# Gjc2 (Gap junction gamma-2 protein), Mus musculus [Q8BQU6]

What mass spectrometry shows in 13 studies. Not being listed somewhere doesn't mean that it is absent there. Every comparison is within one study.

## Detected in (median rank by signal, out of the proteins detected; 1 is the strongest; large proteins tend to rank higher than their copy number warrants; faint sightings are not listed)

hypothalamus [no. 2600 of 6200 (2 studies, 2500 to 2700)]
cortex [no. 3700 of 6700 (1 study)]
astrocytes [no. 3400 of 5500 (1 study)]
hippocampus [no. 4200 of 7100 (2 studies, 3500 to 4900)]
forebrain [no. 5000 of 7600 (1 study)]
thalamus [no. 5700 of 8800 (1 study)]
brain [no. 5500 of 8100 (4 studies, 3000 to 6600)]

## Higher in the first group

brain of C57BL/6J mice | 4 weeks vs 1 week of age | quantified only in 4 weeks (n=9)

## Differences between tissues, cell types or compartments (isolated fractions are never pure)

Mus musculus | dorsal spinal cord vs dorsal root ganglia | quantified only in Spinal cord (n=6)